## Protein content of the gastric corpus in uninfected Mongolian gerbils (rows 1–253 of 1523)

Tissue from the corpus, the acid-secreting body of the stomach, was taken from uninfected Mongolian gerbils. Regions were marked on frozen sections by histology, digested with trypsin in place, and the peptides were extracted and analysed by label-free LC-MS/MS. The corpus holds parietal cells, which secrete acid through the H+/K+ ATPase, and chief cells, which secrete pepsinogens such as gastricsin.

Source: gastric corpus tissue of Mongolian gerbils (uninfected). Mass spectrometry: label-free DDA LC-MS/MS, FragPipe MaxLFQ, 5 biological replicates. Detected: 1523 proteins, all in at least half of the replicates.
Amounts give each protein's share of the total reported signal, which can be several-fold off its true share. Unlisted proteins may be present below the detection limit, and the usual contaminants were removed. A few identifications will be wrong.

id	protein	matched_species	amount (%)
ACTB	Actin, cytoplasmic 1	Ovis aries	19
WP_231190500.1	actin		6
WP_064670237.1	histone H4		4.8
XP_021486365.1	hemoglobin subunit alpha		4.7
NP_001091566.1	histone H2A type 3		4
XP_021497300.1	collagen alpha-1(I) chain		2.3
WP_227652630.1	histone H2B family protein		1.9
XP_021508693.1	potassium-transporting ATPase subunit beta-like		1.6
XP_021500534.1	histone H1.4		1.6
XP_021506511.1	collagen alpha-2(I) chain		1.4
XP_021493205.1	collagen alpha-2(IV) chain		1.3
XP_021499508.1	calponin-1		1
XP_021498020.1	potassium-transporting ATPase alpha chain 1 isoform X1		0.91
Cycs	Cytochrome c, somatic	Mus musculus	0.8
XP_021492609.1	glyceraldehyde-3-phosphate dehydrogenase		0.79
XP_021512157.1	elongation factor 1-alpha 1		0.78
XP_021495421.1	transgelin		0.76
XP_021495684.1	gastricsin		0.74
NP_001244214.1	cysteine and glycine-rich protein 1		0.72
XP_021514955.1	filamin-A isoform X1		0.67
XP_021499237.1	keratin, type II cytoskeletal 8		0.61
XP_021505014.1	malate dehydrogenase, mitochondrial		0.56
XP_021513232.1	myosin-11 isoform X7		0.45
XP_021484826.1	gastrokine-1-like		0.44
XP_021514532.1	L-lactate dehydrogenase B chain		0.41
XP_021501164.1	ATP synthase subunit alpha, mitochondrial		0.4
XP_021509414.1	isocitrate dehydrogenase		0.39
XP_021519321.1	carbonic anhydrase 2		0.37
XP_021491390.1	ezrin		0.37
XP_021498195.1	myosin-10 isoform X1		0.36
XP_021511664.1	creatine kinase B-type		0.35
XP_021497016.1	cytochrome c oxidase subunit 6B1		0.35
XP_021502204.1	aconitate hydratase, mitochondrial		0.34
XP_021491549.1	fructose-bisphosphate aldolase A isoform X1		0.34
XP_021487433.1	cytochrome c oxidase subunit 6A1, mitochondrial		0.33
XP_021493434.1	ATP synthase subunit beta, mitochondrial		0.33
XP_021497192.1	cytochrome c oxidase subunit 4 isoform 1, mitochondrial		0.32
XP_021513229.1	myosin-11 isoform X4		0.31
XP_021501306.1	ATP synthase subunit e, mitochondrial		0.29
XP_021516741.1	cytochrome c oxidase subunit 6C-2		0.28
XP_021513841.1	caldesmon isoform X1		0.28
XP_021507057.1	anterior gradient protein 2 homolog		0.27
XP_021499598.1	alpha-actinin-4 isoform X1		0.26
RPS13	Small ribosomal subunit protein uS15	Gallus gallus	0.26
XP_021513098.1	collagen alpha-3(VI) chain isoform X2		0.25
XP_021517555.1	filamin-C		0.25
XP_021492818.1	protein disulfide-isomerase A2		0.24
XP_021508123.1	succinate--CoA ligase		0.23
XP_021500535.1	histone H1.2 isoform X1		0.23
XP_021483980.1	cytochrome b-c1 complex subunit 7		0.21
XP_021494475.1	pyruvate kinase PKM isoform X1		0.21
XP_021510002.1	malate dehydrogenase, cytoplasmic		0.21
XP_021481905.1	desmin		0.21
XP_021492353.1	leiomodin-1		0.21
XP_021499908.1	peptidyl-prolyl cis-trans isomerase B		0.21
XP_021500553.1	histone H1.3		0.2
XP_021507504.1	neuroblast differentiation-associated protein AHNAK isoform X1		0.2
XP_021487294.1	ATP-dependent RNA helicase DDX1		0.19
XP_021488416.1	peptidyl-prolyl cis-trans isomerase A		0.19
Tuba1b	Tubulin alpha-1B chain	Rattus norvegicus	0.18
XP_021515813.1	claudin-18		0.18
XP_021508614.1	cytochrome b-c1 complex subunit Rieske, mitochondrial		0.18
XP_021492393.1	myosin-9		0.18
XP_021484094.1	chloride intracellular channel protein 6		0.17
XP_004739851.1	heat shock protein HSP 90-beta		0.17
Slc25a5	ADP/ATP translocase 2	Rattus norvegicus	0.17
XP_021519240.1	cytochrome c oxidase subunit NDUFA4		0.17
XP_021495148.1	adenylyl cyclase-associated protein 1 isoform X1		0.17
YWHAZ	14-3-3 protein zeta/delta	Pongo abelii	0.17
XP_021497357.1	actin, gamma-enteric smooth muscle		0.17
XP_021497224.1	aspartate aminotransferase, mitochondrial isoform X1		0.16
SEC61B	Protein transport protein Sec61 subunit beta	Canis lupus	0.16
XP_021498722.1	heat shock cognate 71 kDa protein		0.16
XP_021494369.1	acetyl-CoA acetyltransferase, mitochondrial isoform X1		0.16
XP_021511907.1	glutathione S-transferase P		0.16
XP_021490305.1	myosin light chain kinase, smooth muscle isoform X1		0.15
XP_021484484.1	ATP synthase subunit O, mitochondrial		0.15
XP_021488531.1	glutamine synthetase		0.15
XP_021498024.1	60 kDa heat shock protein, mitochondrial		0.14
XP_021503421.1	gastrokine-2		0.14
XP_021510471.1	citrate synthase, mitochondrial		0.14
XP_021507423.1	calnexin		0.14
XP_021505521.1	protein disulfide-isomerase A3		0.14
XP_021489181.1	alpha-actinin-1 isoform X1		0.13
XP_021499229.1	keratin, type I cytoskeletal 18		0.13
XP_021498793.1	nucleoside diphosphate kinase B		0.13
XP_021516844.1	endoplasmin		0.13
XP_021514527.1	decorin		0.12
XP_021508326.1	glutathione S-transferase kappa 1 isoform X1		0.12
XP_021493064.1	protein disulfide-isomerase		0.12
XP_021488798.1	collagen alpha-2(VI) chain		0.12
TUBB	Tubulin beta chain	Macaca mulatta	0.12
XP_021516616.1	78 kDa glucose-regulated protein		0.12
Cfl1	Cofilin-1	Rattus norvegicus	0.12
XP_021510880.1	L-lactate dehydrogenase A chain		0.12
XP_006078744.1	histone H2AX		0.12
XP_006984342.1	caveolin-1		0.11
XP_021517975.1	V-set and immunoglobulin domain-containing protein 1		0.11
XP_021492499.1	destrin		0.11
XP_021509895.1	60S ribosomal protein L4		0.11
NP_001016172.1	ubiquitin-40S ribosomal protein S27a		0.11
XP_021519150.1	lumican		0.11
WP_087674316.1	30S ribosomal protein S3		0.11
XP_021486480.1	basement membrane-specific heparan sulfate proteoglycan core protein isoform X1		0.11
XP_021505393.1	ES1 protein homolog, mitochondrial		0.11
XP_021483072.1	histone H1.0		0.11
XP_021514111.1	talin-1 isoform X1		0.11
XP_021489810.1	methylmalonate-semialdehyde dehydrogenase [acylating], mitochondrial		0.11
XP_021487622.1	succinate--CoA ligase		0.11
XP_021514862.1	tetraspanin-8 isoform X1		0.11
XP_021504391.1	protein ERGIC-53		0.1
XP_021492430.1	thiosulfate sulfurtransferase		0.1
XP_021494005.1	collagen alpha-1(V) chain isoform X1		0.1
XP_021514805.1	serum albumin-like		0.1
XP_021496072.1	branched-chain-amino-acid aminotransferase, mitochondrial		0.099
XP_021513608.1	3-ketoacyl-CoA thiolase, mitochondrial		0.097
XP_021489913.1	GTP:AMP phosphotransferase AK3, mitochondrial		0.097
XP_021500321.1	aspartate aminotransferase, cytoplasmic		0.096
XP_021501466.1	electron transfer flavoprotein subunit beta		0.096
XP_021483373.1	phosphoglycerate kinase 1		0.095
XP_021500714.1	heat shock protein HSP 90-alpha		0.094
XP_021493576.1	ATP synthase subunit g, mitochondrial		0.094
XP_021492479.1	ribosome-binding protein 1 isoform X1		0.093
XP_021486968.1	fibrillin-1		0.093
XP_021503688.1	collagen alpha-2(V) chain		0.092
XP_021504581.1	elongation factor 2		0.09
XP_021507792.1	60S ribosomal protein L7		0.089
XP_021493515.1	enoyl-CoA hydratase, mitochondrial		0.088
H2AZ1	Histone H2A.Z	Ovis aries	0.088
XP_021491478.1	elongation factor Tu, mitochondrial		0.088
XP_021507285.1	profilin-1		0.087
XP_021493016.1	cytochrome b-c1 complex subunit 8		0.087
XP_021509873.1	dihydrolipoyl dehydrogenase, mitochondrial		0.087
XP_021498648.1	vinculin isoform X1		0.087
XP_021486805.1	60S ribosomal protein L13		0.087
XP_021506876.1	core histone macro-H2A.1		0.085
XP_021503790.1	very long-chain specific acyl-CoA dehydrogenase, mitochondrial isoform X1		0.085
XP_021510830.1	annexin A5		0.084
XP_021515022.1	anion exchange protein 2 isoform X1		0.084
XP_021514186.1	fumarate hydratase, mitochondrial-like, partial		0.083
XP_021488888.1	60S ribosomal protein L6		0.083
XP_021498801.1	isocitrate dehydrogenase		0.083
NP_001102954.1	myosin light polypeptide 6		0.082
XP_021505542.1	creatine kinase U-type, mitochondrial		0.082
XP_021490883.1	transketolase		0.081
XP_021487841.1	NADH dehydrogenase [ubiquinone] 1 beta subcomplex subunit 7		0.081
XP_021483601.1	NADH dehydrogenase [ubiquinone] 1 alpha subcomplex subunit 8		0.081
XP_021501042.1	hydroxyacyl-coenzyme A dehydrogenase, mitochondrial		0.081
XP_021516757.1	NADH dehydrogenase [ubiquinone] iron-sulfur protein 5-like		0.08
XP_021504228.1	alpha-enolase		0.079
XP_021490582.1	peptidyl-prolyl cis-trans isomerase FKBP11 isoform X1		0.079
XP_021484010.1	moesin, partial		0.079
XP_021493399.1	lamin		0.078
XP_021489794.1	solute carrier family 12 member 2 isoform X1		0.077
XP_021508562.1	NADH dehydrogenase [ubiquinone] 1 alpha subcomplex subunit 7 isoform X2		0.077
XP_021488807.1	collagen alpha-1(VI) chain		0.076
XP_021488372.1	phosphoglycerate mutase 2		0.076
Rpl18	Large ribosomal subunit protein eL18	Mus musculus	0.075
WP_071226990.1	ribosomal L7Ae/L30e/S12e/Gadd45 family protein		0.075
XP_021506877.1	transforming growth factor-beta-induced protein ig-h3		0.075
XP_021496865.1	membrane primary amine oxidase		0.074
XP_021517132.1	MICOS complex subunit Mic60		0.074
XP_021500504.1	carbonyl reductase		0.073
XP_021488840.1	aldehyde dehydrogenase, mitochondrial		0.073
XP_021492431.1	3-mercaptopyruvate sulfurtransferase		0.073
XP_021487104.1	succinate dehydrogenase [ubiquinone] flavoprotein subunit, mitochondrial		0.072
XP_021483598.1	delta-1-pyrroline-5-carboxylate dehydrogenase, mitochondrial		0.072
XP_021500452.1	NADH dehydrogenase [ubiquinone] 1 beta subcomplex subunit 10		0.072
XP_021506191.1	phosphoglycerate mutase 1, partial		0.072
XP_021511562.1	heat shock 70 kDa protein 1A isoform X1		0.071
XP_021484455.1	succinate dehydrogenase [ubiquinone] iron-sulfur subunit, mitochondrial		0.071
XP_021503969.1	EH domain-containing protein 2		0.071
XP_021512122.1	glutathione S-transferase A2		0.071
XP_021481925.1	ubiquitin-like modifier-activating enzyme 1		0.069
XP_021509034.1	stress-70 protein, mitochondrial		0.068
XP_021499118.1	protein disulfide-isomerase A6		0.068
Rps2	Small ribosomal subunit protein uS5	Mus musculus	0.068
XP_021511761.1	histone H1.5 isoform X1		0.068
XP_021509354.1	gelsolin isoform X1		0.067
XP_021487344.1	glutathione S-transferase Mu 1		0.067
NP_001016722.1	40S ribosomal protein S14		0.067
XP_021516548.1	nidogen-1		0.067
XP_021503394.1	integrin beta-1		0.066
XP_021515044.1	hypoxia up-regulated protein 1		0.066
WP_208689406.1	50S ribosomal protein L24		0.066
NP_001180362.1	40S ribosomal protein S27-like		0.065
XP_021507909.1	smoothelin isoform X2		0.065
XP_021483272.1	3-hydroxyacyl-CoA dehydrogenase type-2		0.065
XP_021496193.1	adenosylhomocysteinase		0.065
XP_021507343.1	reticulon-4 isoform X1		0.064
XP_021518927.1	serotransferrin-like		0.064
XP_021484939.1	40S ribosomal protein S4, X isoform		0.064
XP_021511366.1	long-chain specific acyl-CoA dehydrogenase, mitochondrial		0.064
XP_021482561.1	phosphate carrier protein, mitochondrial isoform X1		0.064
XP_021509206.1	vesicle-associated membrane protein-associated protein A isoform X2		0.063
Rps25	Small ribosomal subunit protein eS25	Rattus norvegicus	0.063
XP_021511268.1	CDGSH iron-sulfur domain-containing protein 1		0.062
XP_021507388.1	NADH dehydrogenase [ubiquinone] 1 alpha subcomplex subunit 2		0.06
XP_021496875.1	polymerase I and transcript release factor		0.06
XP_021514482.1	cytochrome c1, heme protein, mitochondrial		0.06
XP_021481974.1	mucin-5AC-like, partial		0.059
XP_021508099.1	60S ribosomal protein L3		0.059
Hnrnpa2b1	Heterogeneous nuclear ribonucleoproteins A2/B1	Rattus norvegicus	0.059
Rps19	Small ribosomal subunit protein eS19	Rattus norvegicus	0.058
XP_021500122.1	medium-chain specific acyl-CoA dehydrogenase, mitochondrial		0.058
XP_021486568.1	tetratricopeptide repeat protein 38		0.058
XP_021497443.1	glucose-6-phosphate isomerase		0.058
XP_021506260.1	transgelin-2		0.058
XP_021494482.1	dolichyl-diphosphooligosaccharide--protein glycosyltransferase subunit 1		0.058
XP_021484128.1	MICOS complex subunit Mic19		0.058
XP_021494205.1	26S proteasome non-ATPase regulatory subunit 2		0.057
Rpl35	Large ribosomal subunit protein uL29	Mus musculus	0.057
XP_021503689.1	collagen alpha-1(III) chain		0.057
XP_021490260.1	annexin A6 isoform X2		0.057
XP_021519537.1	NAD(P) transhydrogenase, mitochondrial-like		0.056
XP_021504168.1	sodium/potassium-transporting ATPase subunit alpha-1		0.056
RAB1A	Ras-related protein Rab-1A	Canis lupus	0.056
XP_021501908.1	transaldolase		0.056
RPL36	Large ribosomal subunit protein eL36	Pongo abelii	0.056
XP_006149381.1	actin-related protein 2/3 complex subunit 3		0.055
XP_021493274.1	succinate--CoA ligase		0.055
XP_021490790.1	aldose reductase		0.055
XP_021491664.1	glutamate dehydrogenase 1, mitochondrial		0.055
YWHAG	14-3-3 protein gamma	Gallus gallus	0.054
XP_021507533.1	elongation factor 1-gamma		0.054
NP_001103111.1	H2B.U histone 1		0.053
XP_006985395.1	40S ribosomal protein S3a		0.053
XP_021508328.1	annexin A2		0.052
XP_021517612.1	glutathione peroxidase 1		0.052
Csrp2	Cysteine and glycine-rich protein 2	Mus musculus	0.052
XP_021497303.1	leucine-rich repeat-containing protein 59		0.051
XP_021491930.1	60S ribosomal protein L27a		0.051
XP_021494560.1	voltage-dependent anion-selective channel protein 1		0.051
XP_021488706.1	perilipin-4		0.051
XP_021488350.1	2-oxoglutarate dehydrogenase, mitochondrial isoform X2		0.05
Rps10	Small ribosomal subunit protein eS10	Mus musculus	0.05
NP_001007614.1	probable ATP-dependent RNA helicase DDX5		0.05
XP_021518529.1	laminin subunit beta-2		0.05
XP_021491394.1	superoxide dismutase		0.049
XP_021511914.1	electron transfer flavoprotein subunit alpha, mitochondrial		0.049
Rpl28	Large ribosomal subunit protein eL28	Mus musculus	0.049
XP_021509792.1	WD repeat-containing protein 1		0.049
XP_021510747.1	integrin-linked protein kinase isoform X1		0.049
XP_021487879.1	calreticulin		0.048
XP_021497130.1	receptor expression-enhancing protein 5		0.048
XP_021482629.1	actin-related protein 3-like		0.048
XP_021486040.1	aldo-keto reductase family 1 member C13, partial		0.048
XP_021515736.1	actin-related protein 2/3 complex subunit 1B		0.047
XP_021517731.1	adipocyte plasma membrane-associated protein		0.046
XP_021514935.1			0.046
XP_021508209.1	annexin A1		0.046
XP_021514110.1	carbonic anhydrase 9		0.046
XP_021496628.1	START domain-containing protein 10		0.046

The parietal cell H+/K+ ATPase alpha and beta subunits and the chief cell protease gastricsin rank among the most abundant proteins, together with many respiratory chain and citric acid cycle enzymes, which fits the mitochondria-rich parietal cells. Hemoglobin comes from blood in the tissue, and the collagens, calponin-1 and myosin-11 come from the submucosa and the smooth muscle wall.